## TG 18:1_18:3_20:4

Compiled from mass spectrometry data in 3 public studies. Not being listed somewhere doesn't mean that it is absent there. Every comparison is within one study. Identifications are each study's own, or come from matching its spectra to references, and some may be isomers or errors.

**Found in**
• skeletal muscle (Danio rerio) [1 study]
• blood plasma (Homo sapiens) [1 study]
• mPDAC1 cells (Mus musculus) [1 study]
• pancreatic cancer cells (Mus musculus) [1 study]

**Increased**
• mouse pancreatic ductal adenocarcinoma mPDAC1 cells cultured in RPMI | alpha-eleostearic acid (50 uM, 24 h) vs vehicle, in RPMI | 4.3x (n=3)
• mouse pancreatic ductal adenocarcinoma mPDAC1 cells cultured in tumor interstitial fluid medium (TIFM) | alpha-eleostearic acid (50 uM, 24 h) vs vehicle, in TIFM | 11x (n=3)
• mouse pancreatic ductal adenocarcinoma mPDAC1 cells cultured in TIFM supplemented with arginine (1.149 mM) | alpha-eleostearic acid (50 uM, 24 h) vs vehicle, in TIFM plus arginine | 6.9x (n=3)
• mouse mPDAC1 pancreatic cancer cells cultured in RPMI | tung oil-BSA vs fatty acid-free BSA, cells in RPMI | 2.2x (n=3)
• mouse mPDAC1 pancreatic cancer cells cultured in TIFM (tumor interstitial fluid medium) | tung oil-BSA vs fatty acid-free BSA, cells in TIFM | 3.2x (n=3)

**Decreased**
• KrasG12D; Trp53-null mouse pancreatic ductal adenocarcinoma cells (mPDAC1) cultured in RPMI-1640 | lipid-depleted vs lipid-replete serum, in RPMI | 5.7x (n=3)
• KrasG12D; Trp53-null mouse pancreatic ductal adenocarcinoma cells (mPDAC1) cultured in TIFM | lipid-depleted vs lipid-replete serum, in TIFM | 20x (n=3)
• KrasG12D; Trp53-null mouse pancreatic ductal adenocarcinoma cells (mPDAC1) cultured in TIFM supplemented with 1.149 mM arginine | lipid-depleted vs lipid-replete serum, in TIFM + arginine | 7.3x (n=3)